== PF3D7_1125400, Mitochondrial import inner membrane translocase subunit TIM44, putative, Plasmodium falciparum ==

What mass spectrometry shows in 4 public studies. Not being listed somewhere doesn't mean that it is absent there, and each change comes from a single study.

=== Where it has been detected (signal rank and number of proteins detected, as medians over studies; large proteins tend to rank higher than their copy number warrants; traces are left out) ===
* gametocytes [rank 870 of 4300 (1 study)]
* cultured cells [rank 1300 of 3800 (2 studies, 720 to 1900)]
* cultured cells (Plasmodium falciparum with Homo sapiens) [rank 1200 of 2600 (1 study)]
* asexual blood stage (Plasmodium falciparum with Homo sapiens) [rank 2700 of 5900 (1 study)]